Title: Atp9a (Phospholipid-transporting ATPase), Rattus norvegicus

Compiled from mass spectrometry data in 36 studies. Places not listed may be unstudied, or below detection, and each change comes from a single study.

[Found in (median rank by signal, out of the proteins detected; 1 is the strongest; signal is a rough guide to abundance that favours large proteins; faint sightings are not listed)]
neurointermediate lobe of pituitary — rank 610 of 7400 (2 studies, 560 to 660)
spinal cord — rank 1500 of 6700 (2 studies, 1100 to 1800)
cultured neuronal cells — rank 1400 of 6300 (1 study)
INS-1E cells — rank 1900 of 10000 (1 study)
cortical neurons — rank 1500 of 4700 (1 study)
medial prefrontal cortex — rank 1500 of 4500 (1 study)
hippocampus — rank 1800 of 4800 (7 studies, 1500 to 2700)
Sertoli cells — rank 1800 of 4400 (1 study)
nucleus accumbens — rank 2000 of 5900 (2 studies, 1900 to 2200)
cerebellum molecular layer — rank 2000 of 5100 (1 study)
cerebellar white matter — rank 1900 of 4900 (1 study)
medial amygdala — rank 1900 of 4500 (1 study)
brain — rank 2100 of 5700 (2 studies, 1500 to 2700)
frontal cortex — rank 2200 of 5800 (2 studies, 1800 to 2600)
INS-1 cells — rank 2400 of 5000 (1 study)
PC12 cells — rank 2200 of 3600 (1 study)
heart — rank 3000 of 6500 (2 studies)
cerebral cortex — rank 2300 of 3900 (1 study)
neocortex — rank 2200 of 3300 (1 study)
kidney tubules — rank 3200 of 5900 (1 study)
submandibular gland — rank 2800 of 4700 (1 study)
cardiomyocytes — rank 3100 of 5500 (1 study)
trigeminal ganglion — rank 2900 of 4800 (1 study)
glomerulus — rank 3800 of 6200 (1 study)
kidney — rank 4400 of 7600 (2 studies, 4300 to 4400)
bone marrow mesenchymal stromal cells — rank 5100 of 7300 (1 study)

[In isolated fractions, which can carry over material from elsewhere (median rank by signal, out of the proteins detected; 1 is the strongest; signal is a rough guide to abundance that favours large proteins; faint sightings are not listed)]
INS-1E cells, membranes — rank 940 of 9300 (1 study)
INS-1E cells, nucleus — rank 1300 of 9300 (1 study)
brain, synaptic vesicles — rank 780 of 3200 (1 study)
frontal cortex, synaptosomes — rank 1200 of 6700 (1 study)
liver, microsomes — rank 1600 of 5400 (1 study)

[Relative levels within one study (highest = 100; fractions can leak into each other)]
fractions of INS-1E cells: membranes 100, nucleus 98, whole 43, cytoplasm 3

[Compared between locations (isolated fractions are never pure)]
synaptic vesicle fraction vs synaptosome fraction [Rattus norvegicus brain]: 3.8x higher (n=3)
cytoplasm vs total lysate [Rattus norvegicus INS-1E cells]: 18x lower (n=3)
membrane fraction vs total lysate [Rattus norvegicus INS-1E cells]: 1.8x higher (n=3)
nucleus vs total lysate [Rattus norvegicus INS-1E cells]: 2.1x higher (n=3)